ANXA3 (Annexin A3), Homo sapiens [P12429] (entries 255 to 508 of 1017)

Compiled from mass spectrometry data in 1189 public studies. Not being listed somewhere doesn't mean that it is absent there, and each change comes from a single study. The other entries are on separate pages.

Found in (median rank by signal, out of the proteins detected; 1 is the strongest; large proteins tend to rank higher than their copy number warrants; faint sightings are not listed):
• brain endothelial cells; rank 730 of 8500 (1 study)
• saliva; rank 200 of 640 (14 studies, middle half 140 to 280)
• gastric cancer cell lines; rank 690 of 7500 (1 study)
• HCC38 cells; rank 250 of 960 (1 study)
• pancreatic tumor stroma; rank 350 of 1900 (1 study)
• peritoneum; rank 140 of 320 (1 study)
• QH cells; rank 480 of 3500 (1 study)
• NCM460 cells; rank 300 of 1300 (1 study)
• colon submucosa/wall; rank 450 of 3000 (1 study)
• Huh7 cells (Homo sapiens with Poliovirus); rank 350 of 1800 (1 study)
• NCI-H1568 cells; rank 700 of 7200 (1 study)
• endometrium; rank 520 of 4000 (1 study)
• HK-2 cells; rank 560 of 4600 (2 studies, 290 to 840)
• NB4 cells; rank 520 of 3800 (1 study)
• RCC4 cells; rank 660 of 6300 (1 study)
• myocardium; rank 450 of 2800 (1 study)
• skull bone marrow; rank 570 of 4300 (1 study)
• spleen; rank 490 of 3200 (1 study)
• Hep3B2.1-7 cells; rank 700 of 6600 (1 study)
• sweat; rank 260 of 920 (2 studies)
• HEL92.1.7 cells; rank 660 of 5800 (1 study)
• urothelial tumoroids; rank 530 of 3800 (1 study)
• Huh7 cells (Homo sapiens with Zika virus); rank 370 of 1800 (1 study)
• SiHa cells; rank 330 of 1400 (1 study)
• iPSC-derived cardiac cells; rank 730 of 6800 (1 study)
• HMEC-1 cells; rank 510 of 3300 (1 study)
• LM3 cells; rank 650 of 5300 (1 study)
• left ventricle; rank 640 of 5000 (5 studies, 490 to 970)
• left ventricle myocardium; rank 460 of 2700 (3 studies, 460 to 650)
• KGN cells; rank 580 of 4100 (3 studies, 400 to 790)
• cervical squamous cell carcinoma cells; rank 720 of 6300 (1 study)
• 786-O cells; rank 380 of 1600 (3 studies, 250 to 470)
• placenta; rank 370 of 1600 (3 studies, 160 to 590)
• NCI-H838 cells; rank 520 of 3100 (1 study)
• NCI-H1650 cells; rank 540 of 3300 (1 study)
• cancer cell lines; rank 770 of 6600 (1 study)
• C-28/I2 cells; rank 580 of 3800 (1 study)
• SK-MEL-147 cells; rank 840 of 8000 (1 study)
• BPH1 cells; rank 380 of 1600 (1 study)
• peripheral nerve; rank 200 of 450 (1 study)
• HCC1937 cells; rank 610 of 4100 (1 study)
• pancreas; rank 580 of 3600 (6 studies, 120 to 860)
• HEK293A cells; rank 640 of 4400 (1 study)
• urinary bladder; rank 540 of 3100 (2 studies, 320 to 750)
• kidney endothelial cells; rank 900 of 8500 (1 study)
• cultured breast cell line; rank 820 of 6900 (1 study)
• liver endothelial cells; rank 900 of 8400 (1 study)
• MEG-01 cells; rank 840 of 7300 (2 studies, 740 to 950)
• appendix; rank 440 of 2000 (1 study)
• placental villi; rank 570 of 3200 (1 study)
• OVCAR-8 cells; rank 780 of 6000 (3 studies, 740 to 1100)
• SNU-423 cells; rank 820 of 6600 (1 study)
• melanoma; rank 860 of 7300 (3 studies, 720 to 2700)
• AsPC-1 cells; rank 580 of 3200 (2 studies, 130 to 1000)
• MDA-MB-435 cells; rank 460 of 2000 (1 study)
• epidermis of skin equivalent; rank 610 of 3700 (1 study)
• intestinal organoids; rank 350 of 1200 (2 studies, 340 to 360)
• VM-Cub-1 cells; rank 500 of 2400 (1 study)
• HEL cells; rank 770 of 5500 (1 study)
• A431/CCKBR cells; rank 620 of 3500 (1 study)
• HaCaT cells; rank 500 of 2300 (10 studies, middle half 280 to 550)
• HK-2 cells (Homo sapiens with Severe acute respiratory syndrome coronavirus 2); rank 690 of 4300 (1 study)
• BEAS-2B cells; rank 520 of 2500 (3 studies, 320 to 1400)
• PC-3 and PC-3M cells; rank 540 of 2600 (1 study)
• gastric tumor tissue; rank 400 of 1500 (1 study)
• oral squamous cell carcinoma; rank 710 of 4600 (1 study)
• bile duct; rank 550 of 2800 (2 studies, 430 to 670)
• visceral adipose tissue; rank 500 of 2300 (3 studies, 230 to 690)
• carotid artery; rank 180 of 280 (1 study)
• epithelial cells; rank 560 of 2900 (1 study)
• Patu-T cells; rank 560 of 2800 (1 study)
• iPSC-derived retinal pigment epithelium; rank 930 of 7600 (1 study)
• platelets; rank 600 of 3100 (7 studies, 430 to 880)
• placental villi (Homo sapiens with Zika virus); rank 620 of 3200 (1 study)
• CD34+ hematopoietic stem/progenitor cells; rank 920 of 7000 (1 study)
• WI-38 cells; rank 550 of 2500 (1 study)
• left atrium; rank 810 of 5300 (1 study)
• lung microvascular endothelial cells; rank 760 of 4600 (1 study)
• Caki-2 cells; rank 640 of 3300 (1 study)
• fibroblastic foci; rank 500 of 2000 (2 studies, 470 to 540)
• cholangiocytes; rank 980 of 7500 (1 study)
• HT-1080 cells; rank 810 of 5000 (5 studies, 700 to 1400)
• iPSC-derived astrocytes (Homo sapiens with JC polyomavirus); rank 990 of 7600 (1 study)
• NT2 cells; rank 890 of 6100 (2 studies, 840 to 950)
• SW1463 cells; rank 1100 of 8600 (1 study)
• PSN1 cells; rank 1100 of 8900 (1 study)
• bone marrow plasma cells; rank 770 of 4400 (2 studies, 670 to 870)
• BxPC-3 cells; rank 680 of 3300 (3 studies, 120 to 680)
• MDA-MB-436 cells; rank 470 of 1600 (1 study)
• peripheral blood mononuclear cells; rank 920 of 6100 (4 studies, 470 to 1500)
• right atrium; rank 860 of 5200 (2 studies, 850 to 860)
• heart; rank 620 of 2800 (5 studies, 360 to 750)
• HLE-B3 cells; rank 810 of 4600 (1 study)
• LM2 cells; rank 1000 of 7400 (1 study)
• epidermal keratinocytes; rank 650 of 2900 (3 studies, 110 to 1400)
• embryo; rank 410 of 1200 (1 study)
• astrocytes (Homo sapiens with Severe acute respiratory syndrome coronavirus 2); rank 890 of 5600 (1 study)
• kidney tubulointerstitium; rank 990 of 6800 (1 study)
• blood platelets; rank 610 of 2600 (4 studies, 400 to 880)
• occipital artery; rank 790 of 4200 (1 study)
• MKN cells; rank 580 of 2200 (1 study)
• feces; rank 300 of 610 (1 study)
• meninges; rank 640 of 2800 (2 studies, 640 to 650)
• hCMEC/D3 cells; rank 910 of 5500 (2 studies, 480 to 1300)
• heart left ventricle; rank 690 of 3100 (5 studies, 360 to 870)
• Caki-1 cells; rank 660 of 2800 (2 studies, 630 to 680)
• VL-17A cells; rank 980 of 6100 (1 study)
• teratoma; rank 740 of 3400 (1 study)
• A549-ACE2 cells; rank 950 of 5700 (3 studies, 720 to 1900)
• epiretinal membrane; rank 440 of 1200 (1 study)
• A549-ACE2 cells (Homo sapiens with Severe acute respiratory syndrome coronavirus 2); rank 970 of 5700 (3 studies, 570 to 1700)
• EA.hy926 cells; rank 1100 of 7900 (2 studies, 810 to 1500)
• H1975 cells; rank 710 of 3000 (1 study)
• BT-20 cells; rank 1000 of 6000 (2 studies, 800 to 1200)
• hESC-derived organoids; rank 1100 of 7200 (1 study)
• hTERT RPE-1 cells; rank 1100 of 7100 (3 studies, 1000 to 1200)
• HFFF2 cells (Homo sapiens with Human betaherpesvirus 5); rank 1100 of 6800 (1 study)
• synovial fluid; rank 290 of 490 (1 study)
• aortic valve; rank 820 of 3800 (1 study)
• interventricular septum; rank 980 of 5400 (1 study)
• bile; rank 600 of 2000 (2 studies, 530 to 670)
• colon goblet cells; rank 1100 of 6800 (1 study)
• U2OS cells; rank 1000 of 5900 (16 studies, middle half 880 to 1300)
• Hs68 cells; rank 460 of 1200 (1 study)
• pancreatic islets; rank 920 of 4700 (3 studies, 140 to 920)
• A549-ACE2 cells (Homo sapiens with Severe acute respiratory syndrome-related coronavirus); rank 1000 of 5700 (1 study)
• skin; rank 720 of 2900 (11 studies, middle half 620 to 1200)
• pancreatic ductal adenocarcinoma cells; rank 520 of 1400 (1 study)
• colon; rank 810 of 3500 (10 studies, middle half 420 to 1100)
• iPSC-derived cardiomyocyte differentiation culture; rank 900 of 4400 (1 study)
• cerebral thrombus; rank 320 of 530 (1 study)
• type 1 skeletal muscle fibers; rank 600 of 1900 (1 study)
• pancreatic stroma; rank 620 of 2000 (1 study)
• CuFi-5 cells; rank 850 of 3700 (1 study)
• bone marrow leukemic blasts; rank 660 of 2200 (1 study)
• cardiac organoids; rank 1000 of 5200 (2 studies, 560 to 1500)
• oral squamous cell carcinoma tissue; rank 580 of 1700 (1 study)
• SK-MEL-28 cells; rank 1500 of 11000 (1 study)
• embryonic stem cells; rank 1200 of 7200 (5 studies, 1000 to 2500)
• MCF7 cells; rank 950 of 4400 (28 studies, middle half 630 to 1600)
• amniotic fluid cells; rank 600 of 1800 (3 studies, 490 to 690)
• cardiac microtissue; rank 820 of 3300 (1 study)
• proximal tubular epithelial cells; rank 1200 of 6400 (1 study)
• subcutaneous adipose tissue; rank 810 of 3100 (4 studies, 250 to 940)
• mature scar; rank 550 of 1400 (1 study)
• tubulointerstitium; rank 520 of 1300 (1 study)
• astrocytes; rank 920 of 4000 (3 studies, 400 to 1000)
• induced pluripotent stem cells; rank 1200 of 7200 (19 studies, middle half 950 to 1600)
• bladder cancer cell lines; rank 1000 of 4900 (1 study)
• LPS141 cells; rank 1200 of 6600 (1 study)
• carotid atherosclerotic plaque; rank 820 of 3000 (2 studies, 470 to 1200)
• retinal pigment epithelium; rank 1300 of 7100 (1 study)
• colon mucosa; rank 920 of 3700 (4 studies, 750 to 1500)
• pluripotent stem cells; rank 1100 of 5600 (1 study)
• breast tumor; rank 860 of 3200 (7 studies, 440 to 1400)
• 3D intestinal model; rank 490 of 1100 (1 study)
• stratum corneum; rank 900 of 3500 (1 study)
• type 2 skeletal muscle fibers; rank 670 of 1900 (1 study)
• astrocytes (Homo sapiens with Human immunodeficiency virus 1 with Severe acute respiratory syndrome coronavirus 2); rank 1200 of 5600 (1 study)
• MCF7-TR cells; rank 550 of 1300 (1 study)
• HSC-6 cells; rank 880 of 3200 (1 study)
• naive pluripotent stem cells; rank 1000 of 4300 (1 study)
• mesangial cells; rank 1300 of 6800 (1 study)
• lentoid bodies; rank 1500 of 8700 (1 study)
• H1792 cells; rank 850 of 2900 (1 study)
• mammary gland; rank 490 of 950 (1 study)
• HFFF-TERT fibroblasts (Homo sapiens with Human betaherpesvirus 5); rank 1400 of 7800 (1 study)
• muscle-tendon tissue; rank 890 of 3000 (1 study)
• LS174T cells; rank 1100 of 4700 (2 studies, 570 to 1700)
• blastocyst; rank 1200 of 5800 (1 study)
• left atrial appendage; rank 770 of 2200 (1 study)
• 3D intestinal model (Homo sapiens with Entamoeba histolytica); rank 590 of 1200 (1 study)
• intervertebral disc (Homo sapiens with Mycobacterium tuberculosis); rank 630 of 1400 (1 study)
• prefrontal cortex; rank 1200 of 5100 (2 studies, 930 to 1500)
• QBI-293 cells; rank 1400 of 7000 (1 study)
• mobilized peripheral blood CD34+ cells; rank 1600 of 8300 (1 study)
• pancreatic cancer cells; rank 1400 of 6300 (1 study)
• HMC3 cells; rank 1500 of 8100 (2 studies, 650 to 2400)
• sural nerve; rank 520 of 920 (1 study)
• uterosacral ligament; rank 510 of 870 (1 study)
• skeletal muscle fibers; rank 740 of 1800 (5 studies, 650 to 960)
• MUTZ-3 cells; rank 1100 of 4200 (1 study)
• kidney; rank 980 of 3100 (8 studies, middle half 620 to 1000)
• ERα-CALUX cells; rank 1200 of 4700 (1 study)
• kidney cortex; rank 1200 of 4600 (2 studies, 1100 to 1300)
• decidua; rank 780 of 1900 (1 study)
• distal colon; rank 710 of 1600 (1 study)
• craniopharyngioma; rank 1100 of 3600 (1 study)
• ileum; rank 1100 of 3500 (1 study)
• valve interstitial cells; rank 1600 of 7600 (1 study)
• kidney tubules; rank 1300 of 5000 (1 study)
• urine; rank 840 of 2100 (6 studies, 350 to 1500)
• soleus muscle; rank 1300 of 4700 (2 studies, 590 to 1900)
• blood; rank 860 of 2200 (2 studies, 350 to 1400)
• T-ALL cells; rank 1600 of 7500 (1 study)
• NUGC cells; rank 880 of 2200 (1 study)
• skeletal muscle; rank 980 of 2400 (12 studies, middle half 820 to 1100)
• Purkinje cells; rank 1200 of 3400 (1 study)
• umbilical cord blood; rank 940 of 2200 (1 study)
• SET-2 cells; rank 1600 of 5900 (1 study)
• iPS cells; rank 1300 of 3800 (4 studies, 460 to 1900)
• tonsil; rank 1200 of 3600 (2 studies, 1000 to 1400)
• temporal artery; rank 1300 of 4200 (1 study)
• liver sinusoidal endothelial cells; rank 1700 of 6800 (1 study)
• air-liquid interface bronchial epithelial cultures (Homo sapiens with Rhinovirus C); rank 920 of 1900 (1 study)
• renal proximal tubular epithelial cells (Homo sapiens with BK polyomavirus); rank 1800 of 7500 (1 study)
• pancreatic neuroendocrine neoplasm; rank 1800 of 7000 (1 study)
• intervertebral disc; rank 790 of 1400 (1 study)
• brain; rank 1400 of 4700 (3 studies, 660 to 2900)
• pancreatic β-like cell spheroids; rank 1000 of 2400 (1 study)
• melanoma tumor; rank 1100 of 2700 (1 study)
• right atrial appendage; rank 1300 of 3900 (1 study)
• C3A cells; rank 1300 of 3400 (1 study)
• renal proximal tubular epithelial cells; rank 1900 of 7500 (1 study)
• NT2-D1 cells; rank 1500 of 4800 (1 study)
• SCC-25 cells; rank 1300 of 3300 (1 study)
• hepatic stellate cells; rank 1800 of 6400 (1 study)
• granulosa cells; rank 1700 of 5700 (1 study)
• breast cell lines; rank 1100 of 2300 (1 study)
• pheochromocytoma cells; rank 1400 of 3600 (1 study)
• Huh7 cells (Homo sapiens with MERS coronavirus); rank 1900 of 6900 (1 study)
• iPSC-derived astrocytes; rank 1900 of 6800 (4 studies, 610 to 2900)
• ascending colon; rank 1100 of 2300 (1 study)
• VCaP cells; rank 1900 of 7100 (1 study)
• HL-60 cells; rank 1400 of 3600 (2 studies, 1100 to 1600)
• Huh7 cells (Homo sapiens with Severe acute respiratory syndrome coronavirus 2); rank 1700 of 5900 (2 studies, 91 to 3400)
• RPE1 cells; rank 1500 of 4600 (3 studies, 660 to 2000)
• sonicate fluid; rank 1200 of 2700 (1 study)
• substantia nigra; rank 1600 of 5000 (2 studies, 940 to 2300)
• K562 cells; rank 1800 of 6500 (14 studies, middle half 1400 to 2900)
• mammary xenograft tumor (Homo sapiens with Mus musculus); rank 2100 of 8300 (1 study)
• Huh7 cells (Homo sapiens with SARS coronavirus); rank 1900 of 6500 (1 study)
• LX-2 cells; rank 2000 of 7300 (2 studies, 1700 to 2300)
• N/TERT-1 keratinocytes; rank 2000 of 6900 (1 study)
• dorsolateral prefrontal cortex; rank 1300 of 2800 (1 study)
• SK-BR-3 cells; rank 1800 of 5600 (3 studies, 1500 to 2100)
• Burkitt lymphoma tumor; rank 1700 of 4900 (1 study)
• pleura; rank 1800 of 5500 (1 study)
• frontal cortex; rank 1600 of 4100 (3 studies, 1300 to 2400)
• cerebral organoids; rank 1800 of 5700 (8 studies, middle half 1400 to 2500)
• skin fibroblasts; rank 1800 of 5700 (3 studies, 1600 to 2500)
• osteosarcoma cells; rank 2000 of 7100 (1 study)
• glioblastoma; rank 1900 of 6400 (3 studies, 900 to 2300)
• adrenal medulla; rank 1200 of 2400 (1 study)
• DAOY cells; rank 1900 of 5900 (2 studies, 1700 to 2100)
• cardiac fibroblasts; rank 1200 of 2400 (1 study)
• Huh7 cells (Homo sapiens with Dengue virus); rank 1100 of 1800 (1 study)
• iPSC-derived endothelial cells; rank 2000 of 6700 (1 study)
• microglia; rank 2100 of 7200 (1 study)
• HFFF2 cells; rank 2100 of 6700 (1 study)
• sensorimotor cortex; rank 1400 of 3200 (1 study)
• brainstem; rank 1600 of 4000 (1 study)
• CHLA-266 cells; rank 1300 of 2700 (1 study)
• C-33 A cells; rank 950 of 1400 (1 study)